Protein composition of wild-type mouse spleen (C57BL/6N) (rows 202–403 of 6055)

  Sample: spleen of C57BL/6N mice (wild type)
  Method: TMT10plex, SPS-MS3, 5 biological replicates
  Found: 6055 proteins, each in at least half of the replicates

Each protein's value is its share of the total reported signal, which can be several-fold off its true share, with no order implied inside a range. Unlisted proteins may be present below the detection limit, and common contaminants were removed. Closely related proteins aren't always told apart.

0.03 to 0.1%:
Actr2 (Actin-related protein 2); Ak2 (Adenylate kinase 2, mitochondrial); Akap12 (A-kinase anchor protein 12); Aldh1a1 (Aldehyde dehydrogenase 1A1); Aldh2 (Aldehyde dehydrogenase, mitochondrial); Aldh9a1 (4-trimethylaminobutyraldehyde dehydrogenase); Apoa4 (Apolipoprotein A-IV); Apoe (Apolipoprotein E); Arcn1 (Coatomer subunit delta); Arhgap25 (Rho GTPase-activating protein 25); Arhgdib (Rho GDP-dissociation inhibitor 2); Arhgef1 (Rho guanine nucleotide exchange factor 1).
Arpc2 (Actin-related protein 2/3 complex subunit 2); Arpc5 (Actin-related protein 2/3 complex subunit 5); Atic (Bifunctional purine biosynthesis protein ATIC); Baz1b (Tyrosine-protein kinase BAZ1B); Bclaf1 (Bcl-2-associated transcription factor 1); Blvrb (Flavin reductase (NADPH)); Bpgm (Bisphosphoglycerate mutase); Ca2 (Carbonic anhydrase 2); Cat (Catalase); Cbr1 (Carbonyl reductase [NADPH] 1); Cbx3 (Chromobox protein homolog 3); Cct4 (T-complex protein 1 subunit delta).
Cct6a (T-complex protein 1 subunit zeta); Cct7 (T-complex protein 1 subunit eta); Cd2ap (CD2-associated protein); Cdc42 (Cell division control protein 42 homolog); Chmp4b (Charged multivesicular body protein 4b); Ckap4 (Cytoskeleton-associated protein 4); Clic1 (Chloride intracellular channel protein 1); Cmpk1 (UMP-CMP kinase); Cnn2 (Calponin-2); Col14a1 (Collagen alpha-1(XIV) chain); Coro1b (Coronin-1B); Coro1c (Coronin-1C).
Coro7 (Coronin-7); Cotl1 (Coactosin-like protein); Ctsb (Cathepsin B); Dbi (Acyl-CoA-binding protein); Dcn (Decorin); Dctn1 (Dynactin subunit 1); Ddx17 (Probable ATP-dependent RNA helicase DDX17); Ddx46 (Probable ATP-dependent RNA helicase DDX46); Dld (Dihydrolipoyl dehydrogenase, mitochondrial); Dnajc9 (DnaJ homolog subfamily C member 9); Dock8 (Dedicator of cytokinesis protein 8); Dpysl2 (Dihydropyrimidinase-related protein 2).
Dpysl3 (Dihydropyrimidinase-related protein 3); Eea1 (Early endosome antigen 1); Eef1d (Elongation factor 1-delta); Efhd2 (EF-hand domain-containing protein D2); Eif3i (Eukaryotic translation initiation factor 3 subunit I); Eif4a3 (Eukaryotic initiation factor 4A-III); Epb41 (Protein 4.1); Epb41l2 (Band 4.1-like protein 2); Esyt1 (Extended synaptotagmin-1); Fabp5 (Fatty acid-binding protein 5); Fgg (Fibrinogen gamma chain); Fkbp4 (Peptidyl-prolyl cis-trans isomerase FKBP4).
Flnb (Filamin-B); Fn1 (Fibronectin); Fyb1 (FYN-binding protein 1); Gars1 (Glycine--tRNA ligase); Gart (Trifunctional purine biosynthetic protein adenosine-3); Gimap4 (GTPase IMAP family member 4); Glo1 (Lactoylglutathione lyase); Grb2 (Growth factor receptor-bound protein 2); Gsn (Gelsolin); Gspt1 (Eukaryotic peptide chain release factor GTP-binding subunit ERF3A); Gstp1 (Glutathione S-transferase P 1); H1-1 (Histone H1.1).
H2ac12/Hist1h2an/H2ac4/… (Histone H2A type 1-H); Hcfc1 (Host cell factor 1); Hdgf (Hepatoma-derived growth factor); Hmbs (Porphobilinogen deaminase); Hnrnpab (Heterogeneous nuclear ribonucleoprotein A/B); Hnrnpd (Heterogeneous nuclear ribonucleoprotein D); Hnrnpf (Heterogeneous nuclear ribonucleoprotein F); Hnrnpl (Heterogeneous nuclear ribonucleoprotein L); Hnrnpul2 (Heterogeneous nuclear ribonucleoprotein U-like protein 2); Idh1 (Isocitrate dehydrogenase [NADP] cytoplasmic); Ighm (Immunoglobulin heavy constant mu); Inpp5d (Phosphatidylinositol 3,4,5-trisphosphate 5-phosphatase 1).
Itgb2 (Integrin beta-2); Kng1 (Kininogen-1); Lap3 (Cytosol aminopeptidase); Ldha (L-lactate dehydrogenase A chain); Lmnb2 (Lamin-B2); Ltf (Lactotransferrin); Luc7l2 (Putative RNA-binding protein Luc7-like 2); Mapre1 (Microtubule-associated protein RP/EB family member 1); Matr3 (Matrin-3); Mecp2 (Methyl-CpG-binding protein 2); Mndal (Myeloid cell nuclear differentiation antigen-like protein); Mthfd1 (C-1-tetrahydrofolate synthase, cytoplasmic).
Mvp (Major vault protein); Mybbp1a (Myb-binding protein 1A); Myh10 (Myosin-10); Myl9 (Myosin regulatory light polypeptide 9); Ngp (Neutrophilic granule protein); Nop56 (Nucleolar protein 56); Nsf (Vesicle-fusing ATPase); Nsfl1c (NSFL1 cofactor p47); Pa2g4 (Proliferation-associated protein 2G4); Pacsin2 (Protein kinase C and casein kinase substrate in neurons protein 2); Pcbp1 (Poly(rC)-binding protein 1); Pebp1 (Phosphatidylethanolamine-binding protein 1).
Phgdh (D-3-phosphoglycerate dehydrogenase); Pitpna (Phosphatidylinositol transfer protein alpha isoform); Ppbp (Chemokine subfamily B Cys-X-Cys); Ppm1g (Protein phosphatase 1G); Ppp1r12a (Protein phosphatase 1 regulatory subunit 12A); Prdx2 (Peroxiredoxin-2); Prdx5 (Peroxiredoxin-5, mitochondrial); Psma4 (Proteasome subunit alpha type-4); Psmb1 (Proteasome subunit beta type-1); Psmc3 (26S proteasome regulatory subunit 6A); Psmd11 (26S proteasome non-ATPase regulatory subunit 11); Psme1 (Proteasome activator complex subunit 1).
Psme2 (Proteasome activator complex subunit 2); Rai14 (Ankycorbin); Raly (RNA-binding protein Raly); Ran (GTP-binding nuclear protein Ran); Ranbp2 (E3 SUMO-protein ligase RanBP2); Rbm14 (RNA-binding protein 14); Rbmx (RNA-binding motif protein, X chromosome); Rgs10 (Regulator of G-protein signaling 10); Rpl10/Rpl10l (Large ribosomal subunit protein uL16); Rpl12 (Large ribosomal subunit protein uL11); Rpl13 (Large ribosomal subunit protein eL13); Rpl14 (Large ribosomal subunit protein eL14).
Rpl21 (Large ribosomal subunit protein eL21); Rpl27 (Large ribosomal subunit protein eL27); Rpl27a (Large ribosomal subunit protein uL15); Rpl31 (Large ribosomal subunit protein eL31); Rpl32 (Large ribosomal subunit protein eL32); Rpl34 (Large ribosomal subunit protein eL34); Rplp0 (Large ribosomal subunit protein uL10); Rplp2 (Large ribosomal subunit protein P2); Rpn1 (Dolichyl-diphosphooligosaccharide--protein glycosyltransferase subunit 1); Rps10 (Small ribosomal subunit protein eS10); Rps11 (Small ribosomal subunit protein uS17); Rps12 (Small ribosomal subunit protein eS12).
Rps13 (Small ribosomal subunit protein uS15); Rps17 (Small ribosomal subunit protein eS17); Rps19 (Small ribosomal subunit protein eS19); Rps20 (Small ribosomal subunit protein uS10); Rps24 (Small ribosomal subunit protein eS24); Rps28 (Small ribosomal subunit protein eS28); Rps29 (Small ribosomal subunit protein uS14); Rps9 (Small ribosomal subunit protein uS4); Ruvbl1 (RuvB-like 1); Sae1 (SUMO-activating enzyme subunit 1); Sarnp (SAP domain-containing ribonucleoprotein); Serbp1 (SERPINE1 mRNA-binding protein 1).
Serpina3k (Serine protease inhibitor A3K); Serpinb6 (Serpin B6); Serpinh1 (Serpin H1); Set (Protein SET); Sf3a1 (Splicing factor 3A subunit 1); Smchd1 (Structural maintenance of chromosomes flexible hinge domain-containing protein 1); Snca (Alpha-synuclein); Snd1 (Staphylococcal nuclease domain-containing protein 1); Snrnp70 (U1 small nuclear ribonucleoprotein 70 kDa); Snx2 (Sorting nexin-2); Snx3 (Sorting nexin-3); Sod1 (Superoxide dismutase [Cu-Zn]).
Sorbs2 (Sorbin and SH3 domain-containing protein 2); Srrt (Serrate RNA effector molecule homolog); St13 (Hsc70-interacting protein); Stat1 (Signal transducer and activator of transcription 1); Stk10 (Serine/threonine-protein kinase 10); Sub1 (Activated RNA polymerase II transcriptional coactivator p15); Suclg1 (Succinate--CoA ligase [ADP/GDP-forming] subunit alpha, mitochondrial); Swap70 (Switch-associated protein 70); Syk (Tyrosine-protein kinase SYK); Tagln (Transgelin); Tcp1 (T-complex protein 1 subunit alpha); Tfam (Transcription factor A, mitochondrial).
Tgm2 (Protein-glutamine gamma-glutamyltransferase 2); Thrap3 (Thyroid hormone receptor-associated protein 3); Tmod3 (Tropomodulin-3); Tmsb4x (Thymosin beta-4); Tns1 (Tensin-1); Tnxb (Tenascin X); Tomm34 (Mitochondrial import receptor subunit TOM34); Top1 (DNA topoisomerase 1); Tpd52 (Tumor protein D52); Tra2b (Transformer-2 protein homolog beta); Trim28 (Transcription intermediary factor 1-beta); Ttr (Transthyretin).
Tuba1c (Tubulin alpha-1C chain); Tuba4a (Tubulin alpha-4A chain); Ubtf (Nucleolar transcription factor 1); Vapa (Vesicle-associated membrane protein-associated protein A); Vasp (Vasodilator-stimulated phosphoprotein); Vat1 (Synaptic vesicle membrane protein VAT-1 homolog); Vcam1 (Vascular cell adhesion protein 1); Yars1 (Tyrosine--tRNA ligase, cytoplasmic); Ywhae (14-3-3 protein epsilon); Ywhah (14-3-3 protein eta).